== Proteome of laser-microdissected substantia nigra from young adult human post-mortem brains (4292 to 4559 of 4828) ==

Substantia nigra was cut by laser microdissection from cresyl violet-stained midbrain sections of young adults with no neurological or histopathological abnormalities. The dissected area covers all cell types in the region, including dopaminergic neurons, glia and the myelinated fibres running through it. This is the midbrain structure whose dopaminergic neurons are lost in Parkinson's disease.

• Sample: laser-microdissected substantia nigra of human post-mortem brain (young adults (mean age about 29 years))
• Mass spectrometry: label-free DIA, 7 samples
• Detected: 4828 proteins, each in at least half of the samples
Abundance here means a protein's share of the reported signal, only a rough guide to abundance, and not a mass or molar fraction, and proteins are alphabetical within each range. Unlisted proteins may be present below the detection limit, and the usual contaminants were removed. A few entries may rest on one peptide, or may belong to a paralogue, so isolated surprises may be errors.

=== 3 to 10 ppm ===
gene	protein_name
ABHD17A	Alpha/beta hydrolase domain-containing protein 17A
ABTB3	Ankyrin repeat- and BTB/POZ domain-containing protein 3
ACIN1	Apoptotic chromatin condensation inducer in the nucleus
ACSM5	Acyl-coenzyme A synthetase ACSM5, mitochondrial
ADCY2	Adenylate cyclase type 2
ADGRG1	Adhesion G-protein coupled receptor G1
ADI1	Acireductone dioxygenase
AGFG2	Arf-GAP domain and FG repeat-containing protein 2
AGPAT5	1-acyl-sn-glycerol-3-phosphate acyltransferase epsilon
AGTPBP1	Cytosolic carboxypeptidase 1
ALG11	GDP-Man:Man(3)GlcNAc(2)-PP-Dol alpha-1,2-mannosyltransferase
ALPL	Alkaline phosphatase, tissue-nonspecific isozyme
AMBP	Protein AMBP
AMPD3	AMP deaminase 3
ANAPC7	Anaphase-promoting complex subunit 7
ANKRD17	Ankyrin repeat domain-containing protein 17
ANP32E	Acidic leucine-rich nuclear phosphoprotein 32 family member E
APIP	Methylthioribulose-1-phosphate dehydratase
APOA2	Apolipoprotein A-II
ARFIP1	Arfaptin-1
ARG2	Arginase-2, mitochondrial
ARHGAP39	Rho GTPase-activating protein 39
ARHGEF17	Rho guanine nucleotide exchange factor 17
ATG2A	Autophagy-related protein 2 homolog A
ATL2	Atlastin-2
ATL3	Atlastin-3
ATP2A3	Sarcoplasmic/endoplasmic reticulum calcium ATPase 3
BAIAP3	BAI1-associated protein 3
BCAP29	B-cell receptor-associated protein 29
BPNT2	Golgi-resident adenosine 3',5'-bisphosphate 3'-phosphatase
C9orf72	Guanine nucleotide exchange factor C9orf72
CAD	Multifunctional protein CAD
CASTOR2	Cytosolic arginine sensor for mTORC1 subunit 2
CAVIN3	Caveolae-associated protein 3
CBX1	Chromobox protein homolog 1
CCKAR	Cholecystokinin receptor type A
CD109	CD109 antigen
CD63	CD63 antigen
CDC42BPA	Serine/threonine-protein kinase MRCK alpha
CHI3L1	Chitinase-3-like protein 1
CIB1	Calcium and integrin-binding protein 1
CKMT2	Creatine kinase S-type, mitochondrial
CLPP	ATP-dependent Clp protease proteolytic subunit, mitochondrial
CMC2	COX assembly mitochondrial protein 2 homolog
CNTN4	Contactin-4
CNTNAP5	Contactin-associated protein-like 5
COA1	Cytochrome c oxidase assembly factor 1 homolog
COMMD3	COMM domain-containing protein 3
CPNE4	Copine-4
CPVL	Probable serine carboxypeptidase CPVL
CSDC2	Cold shock domain-containing protein C2
CSF1R	Macrophage colony-stimulating factor 1 receptor
CYBB	NADPH oxidase 2
CYP27A1	Sterol 26-hydroxylase, mitochondrial
DDR1	Epithelial discoidin domain-containing receptor 1
DGKG	Diacylglycerol kinase gamma
DHCR24	Delta(24)-sterol reductase
DHRS13	Dehydrogenase/reductase SDR family member 13
DHX36	ATP-dependent DNA/RNA helicase DHX36
DIAPH1	Protein diaphanous homolog 1
DPH2	2-(3-amino-3-carboxypropyl)histidine synthase subunit 2
DSG4	Desmoglein-4
ECHDC2	Enoyl-CoA hydratase domain-containing protein 2, mitochondrial
ECI1	Enoyl-CoA delta isomerase 1, mitochondrial
EFHD1	EF-hand domain-containing protein D1
EIF4A3	Eukaryotic initiation factor 4A-III
EMC9	ER membrane protein complex subunit 9
ENAH	Protein enabled homolog
EPB42	Protein 4.2
EPM2AIP1	EPM2A-interacting protein 1
EXD2	Exonuclease 3'-5' domain-containing protein 2
FASTKD2	FAST kinase domain-containing protein 2, mitochondrial
GAB1	GRB2-associated-binding protein 1
GM2A	Ganglioside GM2 activator
GNA12	Guanine nucleotide-binding protein subunit alpha-12
GOPC	Golgi-associated PDZ and coiled-coil motif-containing protein
GPNMB	Transmembrane glycoprotein NMB
GRIA1	Glutamate receptor 1
GRID1	Glutamate receptor ionotropic, delta-1
GUF1	Translation factor GUF1, mitochondrial
H1-5	Histone H1.5
HEXA	Beta-hexosaminidase subunit alpha
HGH1	Protein HGH1 homolog
HSBP1	Heat shock factor-binding protein 1
ICAM1	Intercellular adhesion molecule 1
IDE	Insulin-degrading enzyme
IGFBP7	Insulin-like growth factor-binding protein 7
IGKV1D-33/IGKV1-33	Immunoglobulin kappa variable 1D-33
IQSEC3	IQ motif and SEC7 domain-containing protein 3
KANK3	KN motif and ankyrin repeat domain-containing protein 3
KIAA1191	Putative monooxygenase p33MONOX
KLHL1	Kelch-like protein 1
LAMA1	Laminin subunit alpha-1
LARP4	La-related protein 4
LARP4B	La-related protein 4B
LGMN	Legumain
LONRF2	LON peptidase N-terminal domain and RING finger protein 2
LRG1	Leucine-rich alpha-2-glycoprotein
LRRC14	Leucine-rich repeat-containing protein 14
LRRFIP2	Leucine-rich repeat flightless-interacting protein 2
LUC7L	Putative RNA-binding protein Luc7-like 1
MAP2K7	Dual specificity mitogen-activated protein kinase kinase 7
MAP4K3	Mitogen-activated protein kinase kinase kinase kinase 3
MCEE	Methylmalonyl-CoA epimerase, mitochondrial
MCFD2	Multiple coagulation factor deficiency protein 2
MEA1	Male-enhanced antigen 1
MEST	Mesoderm-specific transcript homolog protein
METTL13	eEF1A lysine and N-terminal methyltransferase
MFGE8	Lactadherin
MFN1	Mitofusin-1
MGARP	Protein MGARP
MME	Neprilysin
MRPL3	Large ribosomal subunit protein uL3m
MRPS21	Small ribosomal subunit protein bS21m
MRPS30	Large ribosomal subunit protein mL65
MRPS35	Small ribosomal subunit protein mS35
MT-ND1	NADH-ubiquinone oxidoreductase chain 1
MTFP1	Mitochondrial fission process protein 1
MTHFS	5-formyltetrahydrofolate cyclo-ligase
MTMR10	Myotubularin-related protein 10
MTURN	Maturin
MUL1	Mitochondrial ubiquitin ligase activator of NFKB 1
MYO1E	Unconventional myosin-Ie
NAAA	N-acylethanolamine-hydrolyzing acid amidase
NEDD8-MDP1	NEDD8-MDP1 readthrough
NPTX1	Neuronal pentraxin-1
NRP2	Neuropilin-2
NSDHL	Sterol-4-alpha-carboxylate 3-dehydrogenase, decarboxylating
OTUD4	OTU domain-containing protein 4
PABPC1L2A	Polyadenylate-binding protein 1-like 2
PARVA	Alpha-parvin
PDCD6	Programmed cell death protein 6
PECAM1	Platelet endothelial cell adhesion molecule
PEF1	Peflin
PGAM2	Phosphoglycerate mutase 2
PIGU	GPI-anchor transamidase component PIGU
PIK3C3	Phosphatidylinositol 3-kinase catalytic subunit type 3
PLD1	Phospholipase D1
PNMA1	Paraneoplastic antigen Ma1
PNMA6F	Paraneoplastic antigen Ma6F
PPP2R2C	Serine/threonine-protein phosphatase 2A 55 kDa regulatory subunit B gamma isoform
PRELP	Prolargin
PRKAG2	5'-AMP-activated protein kinase subunit gamma-2
PTPRG	Receptor-type tyrosine-protein phosphatase gamma
PTPRJ	Receptor-type tyrosine-protein phosphatase eta
PXK	PX domain-containing protein kinase-like protein
RAB39A	Ras-related protein Rab-39A
RBM4	RNA-binding protein 4
RBM8A	RNA-binding protein 8A
RCC2	Protein RCC2
RETREG3	Reticulophagy regulator 3
RGMA	Repulsive guidance molecule A
RIMS3	Regulating synaptic membrane exocytosis protein 3
RMC1	Regulator of MON1-CCZ1 complex
RNASET2	Ribonuclease T2
RPA2	Replication protein A 32 kDa subunit
RTN4RL2	Reticulon-4 receptor-like 2
S100A6	Protein S100-A6
SAE1	SUMO-activating enzyme subunit 1
SART3	Spliceosome associated factor 3, U4/U6 recycling protein
SDHAF4	Succinate dehydrogenase assembly factor 4, mitochondrial
SEC63	Translocation protein SEC63 homolog
SELENOM	Selenoprotein M
SEMA7A	Semaphorin-7A
SERAC1	Protein SERAC1
SERINC3	Serine incorporator 3
SH3GLB1	Endophilin-B1
SHMT1	Serine hydroxymethyltransferase, cytosolic
SLC25A18	Mitochondrial glutamate carrier 2
SLC2A5	Solute carrier family 2, facilitated glucose transporter member 5
SLC46A1	Proton-coupled folate transporter
SMARCC2	SWI/SNF complex subunit SMARCC2
SNAPIN	SNARE-associated protein Snapin
SNF8	Vacuolar-sorting protein SNF8
SNRNP200	U5 small nuclear ribonucleoprotein 200 kDa helicase
SNRPA	U1 small nuclear ribonucleoprotein A
SNX16	Sorting nexin-16
SPATS2	Spermatogenesis-associated serine-rich protein 2
STBD1	Starch-binding domain-containing protein 1
STK11IP	Serine/threonine-protein kinase 11-interacting protein
STON2	Stonin-2
STX16	Syntaxin-16
SYBU	Syntabulin
SYNM	Synemin
TAB3	TGF-beta-activated kinase 1 and MAP3K7-binding protein 3
TBRG4	FAST kinase domain-containing protein 4
TCEAL3	Transcription elongation factor A protein-like 3
TCF20	Transcription factor 20
TFB1M	Dimethyladenosine transferase 1, mitochondrial
TIAM1	Rho guanine nucleotide exchange factor TIAM1
TIAM2	Rho guanine nucleotide exchange factor TIAM2
TMCC3	Transmembrane and coiled-coil domain protein 3
TMEM165	Putative divalent cation/proton antiporter TMEM165
TMEM41B	Transmembrane protein 41B
TMOD3	Tropomodulin-3
TRIM46	Tripartite motif-containing protein 46
TRIQK	Triple QxxK/R motif-containing protein
TRUB1	Pseudouridylate synthase TRUB1
TSPAN8	Tetraspanin-8
UBE2H	Ubiquitin-conjugating enzyme E2 H
UGT8	2-hydroxyacylsphingosine 1-beta-galactosyltransferase
UQCC4	Ubiquinol-cytochrome c reductase complex assembly factor 4
VAMP4	Vesicle-associated membrane protein 4
YARS2	Tyrosine--tRNA ligase, mitochondrial
YTHDF2	YTH domain-containing family protein 2
ZBTB8OS	Protein archease
ZFAND5	AN1-type zinc finger protein 5
ZFR	Zinc finger RNA-binding protein
ZG16B	Pancreatic adenocarcinoma up-regulated factor
ZYG11B	Protein zyg-11 homolog B

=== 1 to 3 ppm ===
gene_name	description
ADCY1	Adenylate cyclase type 1
ADGRL2	Adhesion G protein-coupled receptor L2
AKTIP	AKT-interacting protein
ALG2	Alpha-1,3/1,6-mannosyltransferase ALG2
CACNG8	Voltage-dependent calcium channel gamma-8 subunit
CAND2	Cullin-associated NEDD8-dissociated protein 2
CD82	CD82 antigen
CHKB	Choline/ethanolamine kinase
COL12A1	Collagen alpha-1(XII) chain
COX8A	Cytochrome c oxidase subunit 8A, mitochondrial
CPT2	Carnitine O-palmitoyltransferase 2, mitochondrial
DDX3Y	ATP-dependent RNA helicase DDX3Y
DECR2	Peroxisomal 2,4-dienoyl-CoA reductase [(3E)-enoyl-CoA-producing]
EIF3M	Eukaryotic translation initiation factor 3 subunit M
EPG5	Ectopic P granules protein 5 homolog
FA2H	Fatty acid 2-hydroxylase
FAM210B	Protein FAM210B, mitochondrial
FBXO21	F-box only protein 21
GALE	UDP-glucose 4-epimerase
GOLM1	Golgi membrane protein 1
HIGD1A	HIG1 domain family member 1A, mitochondrial
HRG	Histidine-rich glycoprotein
IFI16	Gamma-interferon-inducible protein 16
IMPACT	Protein IMPACT
KCTD4	BTB/POZ domain-containing protein KCTD4
KIDINS220	Kinase D-interacting substrate of 220 kDa
LHFPL2	LHFPL tetraspan subfamily member 2 protein
LPCAT2	Lysophosphatidylcholine acyltransferase 2
MON1B	Vacuolar fusion protein MON1 homolog B
MPV17L2	Mpv17-like protein 2
MTHFD2L	Bifunctional methylenetetrahydrofolate dehydrogenase/cyclohydrolase 2, mitochondrial
MUSTN1	Musculoskeletal embryonic nuclear protein 1
MYO1F	Unconventional myosin-If
NAA80	N-alpha-acetyltransferase 80
NEBL	Nebulette
NSUN2	RNA cytosine C(5)-methyltransferase NSUN2
NUBP2	Cytosolic Fe-S cluster assembly factor NUBP2
PACSIN3	Protein kinase C and casein kinase substrate in neurons protein 3
PBLD	Phenazine biosynthesis-like domain-containing protein
PDF	Peptide deformylase, mitochondrial
PHLPP1	PH domain leucine-rich repeat-containing protein phosphatase 1
PIGR	Polymeric immunoglobulin receptor
PIK3R1	Phosphatidylinositol 3-kinase regulatory subunit alpha
PPM1G	Protein phosphatase 1G
PPP4R4	Serine/threonine-protein phosphatase 4 regulatory subunit 4
PRKG1	cGMP-dependent protein kinase 1
PURB	Transcriptional regulator protein Pur-beta
RBM25	RNA-binding protein 25
RNF14	E3 ubiquitin-protein ligase RNF14
S1PR5	Sphingosine 1-phosphate receptor 5
SELENOO	Protein adenylyltransferase SelO, mitochondrial
SF1	Splicing factor 1
SFN	14-3-3 protein sigma
SIDT2	SID1 transmembrane family member 2
SLC4A8	Electroneutral sodium bicarbonate exchanger 1
SRP19	Signal recognition particle 19 kDa protein
STAT6	Signal transducer and activator of transcription 6
UAP1L1	UDP-N-acetylhexosamine pyrophosphorylase-like protein 1